**Zbbx Zinc finger B-box domain-containing protein 1 in Mus musculus**

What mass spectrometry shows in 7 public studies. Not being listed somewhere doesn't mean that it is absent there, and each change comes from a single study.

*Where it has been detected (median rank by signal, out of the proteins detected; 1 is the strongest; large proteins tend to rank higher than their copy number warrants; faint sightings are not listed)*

- forearm bone | no. 1200 of 6400 (1 study)
- testis | no. 2800 of 5900 (3 studies, 2200 to 3500)
- round spermatids | no. 3600 of 6100 (2 studies, 3200 to 4100)

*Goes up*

- sorted male germ cells from mouse testis | round spermatids vs late diplotene spermatocytes | 3× (n=3)
- sorted male germ cells from mouse testis | early diplotene vs late pachytene spermatocytes | 1.8× (n=3)

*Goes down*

- testes of adult mice | Mov10l1 conditional knockout vs littermate control | 20× (n=5)
- testis of six-week-old male C57 mice | NHWD870 (4 mg/kg, 3 weeks) vs untreated | 1.5× (n=3)